== Rattus norvegicus Eif2d, Eukaryotic translation initiation factor 2D [Q5PPG7] ==

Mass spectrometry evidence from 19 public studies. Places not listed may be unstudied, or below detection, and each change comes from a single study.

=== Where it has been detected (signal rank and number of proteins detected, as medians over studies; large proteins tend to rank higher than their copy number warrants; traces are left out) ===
* heart left ventricle	#2100 of 3900 (1 study)
* liver	#2400 of 4100 (4 studies, 1600 to 4700)
* thymus	#2300 of 3800 (1 study)
* heart	#3100 of 5300 (4 studies, 2600 to 4200)
* PC12 cells	#2700 of 3900 (1 study)
* cultured neuronal cells	#3500 of 6300 (1 study)
* heart primordium	#3800 of 7200 (1 study)
* INS-1 cells	#3500 of 5000 (1 study)
* primitive heart tube	#4200 of 7100 (1 study)
* spinal cord	#4400 of 7100 (1 study)
* NR8383 cells	#4100 of 6000 (1 study)
* INS-1E cells	#5400 of 10000 (1 study)
* bone marrow mesenchymal stromal cells	#4700 of 7300 (1 study)
* kidney	#4800 of 7600 (2 studies, 4800 to 4900)

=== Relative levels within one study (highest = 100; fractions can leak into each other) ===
* fractions of INS-1E cells: cytoplasm 100, whole 51, membranes 34, nucleus 13

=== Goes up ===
* membrane-enriched fraction of rat L6 myoblast cell line differentiated into myotubes | 3 days of differentiation vs undifferentiated myoblasts | 1.4x (n=3)
* membrane-enriched fraction of rat L6 myoblast cell line differentiated into myotubes | 7-day myotubes vs undifferentiated myoblasts | 1.6x (n=3)

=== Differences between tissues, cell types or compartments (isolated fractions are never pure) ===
* Rattus norvegicus INS-1E cells | cytoplasm vs total lysate | 1.5x higher (n=3)
* Rattus norvegicus INS-1E cells | membrane fraction vs total lysate | 1.8x lower (n=3)